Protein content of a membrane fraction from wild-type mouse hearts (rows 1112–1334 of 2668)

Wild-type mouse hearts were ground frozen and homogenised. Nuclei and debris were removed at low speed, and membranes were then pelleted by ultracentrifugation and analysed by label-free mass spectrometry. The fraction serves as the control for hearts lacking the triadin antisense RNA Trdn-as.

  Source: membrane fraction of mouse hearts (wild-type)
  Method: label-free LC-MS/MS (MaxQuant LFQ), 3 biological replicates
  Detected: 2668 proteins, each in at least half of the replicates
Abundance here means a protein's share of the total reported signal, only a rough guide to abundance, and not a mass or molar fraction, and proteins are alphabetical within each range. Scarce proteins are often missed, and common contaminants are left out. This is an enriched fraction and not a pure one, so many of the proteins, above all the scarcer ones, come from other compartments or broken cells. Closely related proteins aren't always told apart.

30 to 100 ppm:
gene,accession
2310061I04Rik,Q497V8
Abca8b,Q8K440
Abhd16a,Q9Z1Q2
Acsf2,Q8VCW8
Actr2,P61161
Add1,Q9QYC0
Add3,Q9QYB5
Adsl,P54822
Adss1,P28650
Agl,F8VPN4
Ahsa1,Q8BK64
Akr7a2,Q8CG76
Amacr,O09174
Anp32a,O35381
Aoc3,O70423
Arhgdia,Q99PT1
Arl8a,Q8VEH3
Aspn,Q99MQ4
Atp6v0a1,Q9Z1G4
Atxn2,O70305
Bcap31,Q61335
Bgn,P28653
Bst2,Q8R2Q8
Btf3l4,Q9CQH7
Ca4,Q64444
Calu,O35887
Cand1,Q6ZQ38
Capns1,O88456
Caprin1,Q60865
Cars2,Q8BYM8
Cav3,P51637
Cct4,P80315
Cd38,P56528
Cebpzos,Q8BTE5
Ckap5,A2AGT5
Ckb,Q04447
Clec10a,P49300
Clpb,Q60649
Cltb,Q6IRU5
Clu,Q06890
Cobll1,Q3UMF0
Col6a6,Q8C6K9
Copa,Q8CIE6
Cops4,O88544
Coq4,Q8BGB8
Cox17,P56394
Cpq,Q9WVJ3
Cpt1a,P97742
Crip1,P63254
Ddx21,Q9JIK5
Dhrs7b,Q99J47
Dnajc28,Q8VCE1
Dpp4,P28843
Dstn,Q9R0P5
Dync1li1,Q8R1Q8
Ece1,Q4PZA2
Echdc2,Q3TLP5
Edc4,Q3UJB9
Eif1/Eif1b,P48024
Eif2s2,Q99L45
Elob,P62869
Eloc,P83940
Emp2,O88662
Entpd1,P55772
Epb42,P49222
Ergic1,Q9DC16
Fahd1,Q8R0F8
Fam98a,Q3TJZ6
Farsa,Q8C0C7
Fdx1,P46656
Fermt2,Q8CIB5
Fhl1,P97447
Fmo2,Q8K2I3
Fn1,P11276
Fxr1,Q61584
G3bp2,P97379
Gaa,P70699
Glo1,Q9CPU0
Glrx2,Q923X4
Gna11,P21278
Gnpat,P98192
Gpihbp1,Q9D1N2
Grhpr,Q91Z53
Gyg1,Q9R062
Hacd2,Q9D3B1
Hdhd2,Q3UGR5
Hdlbp,Q8VDJ3
Hectd3,Q3U487
Hmgcl,P38060
Hnrnpab,Q99020
Hsdl1,Q8BTX9
Hsp90aa1,P07901
Hspa12b,Q9CZJ2
Huwe1,Q7TMY8
Hyou1,Q9JKR6
Iars1,Q8BU30
Ighg2b,P01867
Iigp1,Q9QZ85
Itga9,B8JK39
L2hgdh,Q91YP0
Lamb1,P02469
Lars1,Q8BMJ2
Lmo7,E9PYF4
Maoa,Q64133
Marchf5,Q3KNM2
Mars1,Q68FL6
Mcat,Q8R3F5
Mcee,Q9D1I5
Mcu,Q3UMR5
Mecr,Q9DCS3
Metap1,Q8BP48
Mfge8,P21956
Mfn2,Q80U63
Mmaa,Q8C7H1
Mmgt1,Q8K273
Mrpl13,Q9D1P0
Mrpl14,Q9D1I6
Mrpl15,Q9CPR5
Mrpl16,Q99N93
Mrpl17,Q9D8P4
Mrpl18,Q9CQL5
Mrpl44,Q9CY73
Mrpl48,Q8JZS9
Mrpl49,Q9CQ40
Mrps14,Q9CR88
Mrps15,Q9DC71
Mrps23,Q8VE22
Mrps27,Q8BK72
Mrps28,Q9CY16
Mrps31,Q61733
Mrps5,Q99N87
Mrps6,P58064
Mycbp,Q9EQS3
Myh14,Q6URW6
Myo1b,P46735
Nampt,Q99KQ4
Nap1l4,Q78ZA7
Naxe,Q8K4Z3
Nid1,P10493
Nme3,Q9WV85
Nsf,P46460
Nt5c3a,Q9D020
Nucb1,Q02819
Nudt7,Q99P30
Obscn,A2AAJ9
Oma1,Q9D8H7
Oxnad1,Q8VE38
Oxsr1,Q6P9R2
Pakap,O54931
Parm1,Q923D3
Parp4,E9PYK3
Pc,Q05920
Pecam1,Q08481
Pex11b,Q9Z210
Pgrmc1,O55022
Pgrmc2,Q80UU9
Plg,P20918
Plin5,Q8BVZ1
Podxl,Q9R0M4
Pon3,Q62087
Ppp1cb,P62141
Prkaa2,Q8BRK8
Prkaca/Prkacb,P05132
Prpf19,Q99KP6
Psmb10,O35955
Psmb2,Q9R1P3
Psmd2,Q8VDM4
Psmd6,Q99JI4
Psme1,P97371
Ptbp1,P17225
Ptgis,O35074
Q8VE95,Q8VE95
Rab12,P35283
Rab3a,P63011
Rab9a,Q9R0M6
Rap1a,P62835
Rbm38/Rbm24,Q62176
Rmdn3,Q3UJU9
Rps12,P63323
Rps28,P62858
Rpsa,P14206
Serhl,Q9EPB5
Shmt2,Q9CZN7
Slc12a4,Q9JIS8
Slc25a1,Q8JZU2
Slc25a40,Q8BGP6
Slc25a46,Q9CQS4
Slc25a51,Q5HZI9
Smyd1,P97443
Snap23,O09044
Sorbs1,A0A668KL65
Spcs2,Q9CYN2
Srprb,P47758
Ssh1,Q76I79
Stard7,Q8R1R3
Steap4,Q923B6
Stx4,P70452
Syne2,Q6ZWQ0
Tha1,Q6XPS7
Thbd,P15306
Timm10b,Q9WV96
Timm21,Q8CCM6
Timm22,Q9CQ85
Tmed9,Q99KF1
Tmem186,Q9CR76
Tmem223,Q9CQE2
Tmem43,Q9DBS1
Tmx2,Q9D710
Trak1,Q6PD31
Trdn,E9Q9K5
Uchl3/Uchl4,Q9JKB1
Ucp3,P56501
Ufl1,Q8CCJ3
Uggt1,Q6P5E4
Vamp2,P63044
Vps13c,Q8BX70
Vps29,Q9QZ88
Vti1b,O88384
Yars2,Q8BYL4
Ybx1,P62960
Ykt6,Q9CQW1
Yme1l1,O88967
Zmpste24,Q80W54